NKCC – GH09711p in Drosophila melanogaster

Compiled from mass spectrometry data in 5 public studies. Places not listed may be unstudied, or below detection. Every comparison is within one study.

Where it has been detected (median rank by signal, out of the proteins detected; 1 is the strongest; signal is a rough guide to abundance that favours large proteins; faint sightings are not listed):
  male accessory gland — no. 700 of 1500 (1 study)
  head — no. 3300 of 5800 (2 studies, 3100 to 3600)
  prepupa — no. 4300 of 6900 (1 study)

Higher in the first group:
  dissected guts of adult female Drosophila melanogaster | P. entomophila infection (16 h) vs uninfected | 1.9-fold (n=5)